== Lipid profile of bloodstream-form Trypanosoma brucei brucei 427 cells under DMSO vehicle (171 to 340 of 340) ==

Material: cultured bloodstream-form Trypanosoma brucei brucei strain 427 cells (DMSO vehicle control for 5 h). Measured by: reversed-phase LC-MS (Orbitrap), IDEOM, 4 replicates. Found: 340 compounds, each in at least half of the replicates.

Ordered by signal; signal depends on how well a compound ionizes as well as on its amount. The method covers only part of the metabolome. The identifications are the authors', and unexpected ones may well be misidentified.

Cer 34:2;O2
N,N-Dimethylsphingosine
5S-HETE di-endoperoxide
LPC 14:0
Sphinganine
Linoleic acid
N-Palmitoyl methionine
PE 36:5
LPE 16:0
PE-NCer 14:1;O2/20:1
Cer 18:1;O2/14:0
3-Dehydrosphinganine
LPE 20:2
PI 40:7
PE 32:0
PS O-34:1
Cer 36:2;O2
PS 34:1
PS O-38:2
SM 38:2;O2
PS O-40:4
PS 38:5
PS 42:10
PG 40:4
PS 36:4
4,8-Dimethylnonanoylcarnitine
PS 40:8
7-Dehydrocholesterol
Sphingosine
PS O-34:2
FA 22:4
FA 22:0
PG 40:6
CAR 16:0
LPE 18:0
PE P-34:1
PE-Cer 15:1;O2/22:0;O
Hexadecasphinganine
SM 18:2;O2/22:1
PS 38:3
FA 18:1
PS O-18:0/22:2
LPC 22:0
PA 36:2
LPE O-20:0
LPE 22:1
PS 40:7
N-Linoleoyl ethanolamine
PE 38:7
LPC 14:1
PC 40:2
PG 38:4
PS O-38:3
Hydroperoxy-eicosadienoic acid
PA 38:6
PI 18:2
LPI 18:0
Cholesta-5,7,24-trien-3beta-ol
TG 54:6
PE-Cer 15:1;O2/20:0;O
PS O-16:0/22:1
LPI 22:4
PC 22:1
PS P-42:6
PG 40:7
5-Hydroxy-12-oxo-ETE
PG 36:4
SM 18:1;O2/24:0
PC 40:10
PA O-36:2
PG 40:5
PS O-18:0/22:1
PS 38:1
FA 22:5
LPE 22:4
PA 36:3
TG 50:5
4-Hydroxysphinganine
PE P-20:0/22:4
PE P-32:1
PC P-42:4
Cer 18:1;O2/24:1
PS 38:2
PE P-40:0
LPE 22:6
PA 38:5
LPC 24:1
Sphinganine 1-phosphate
PC 14:2
PC P-40:1
LPC 24:0
LPE 20:4
PE-Cer 14:1;O2/22:0;O
LPS 18:2
PI 42:8
LPE 22:5
LPE 22:2
PE-Cer 14:1;O2/24:0;O
SM 18:0;O2/14:1;O
Dehydrophytosphingosine
PE O-42:6
LPE 16:2
FA 18:3
GD3 18:1;O2/16:0
PG O-20:0/22:0
PC 44:6
PG 32:0
CE 20:5
Cer 14:1;O2/26:0;O
PE 44:3
PA 38:4
PS O-32:0
PC P-20:0/22:6
Cer 18:1;O2/24:0
PE P-40:5
Cer 40:1;O2
Myristic acid
PC O-36:0
TG 56:10
PE 42:1
PC O-22:0/20:4
PA P-34:2
PIP 36:4
PI 42:10
FA 20:3
LPA O-18:0
PC O-24:0
PI 42:9
PE 46:6
FA 22:0;O
PS 22:1
FA 20:0
PC 42:2
Palmitoyl-CoA
Cholesta-3,5-dien-7-one
PE 30:1
PC 44:5
PC 42:1
GM3 18:1;O2/16:0
LPA 18:0
PI 42:11
LPS 18:0
N-Oleoyl ethanolamine
LPG 22:0
PIP 36:3
PE-Cer 14:1;O2/20:0;O
N-Oleoyl glycine
PE P-42:2
PE P-42:1
FA 18:1;O
SM 18:1;O2/26:1
LPA 16:0
LPE 16:1
LPE 20:3
LPC 22:2
LPE 14:0
PE O-36:0
PE 40:0
Eicosapentaenoic acid
PC 38:0
FA 16:1
Cer 40:2;O2
Cer 41:1;O2
SP 18:0;O2
N-Arachidoyl ethanolamine
LPG 18:2
PC O-44:6
DG 34:1
N-Palmitoyl threonine
PA O-30:0